# PA2126 – ParB/Sulfiredoxin domain-containing protein, Pseudomonas aeruginosa

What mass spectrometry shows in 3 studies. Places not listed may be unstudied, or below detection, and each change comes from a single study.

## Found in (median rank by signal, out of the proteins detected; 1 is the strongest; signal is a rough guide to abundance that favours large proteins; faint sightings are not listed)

cultured cells (Pseudomonas aeruginosa with Pseudomonas phage WCHPA-P1)  no. 1700 of 3400 (1 study)
cultured cells  no. 1800 of 2700 (2 studies, 1700 to 1800)

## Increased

Pseudomonas aeruginosa cultured in LB medium to early stationary phase; oxaborole-resistant mutant 10 vs wild type: 3.5× (n=4)
Pseudomonas aeruginosa cultured in LB medium to early stationary phase; oxaborole-resistant mutant 11 vs wild type: 2.8× (n=4)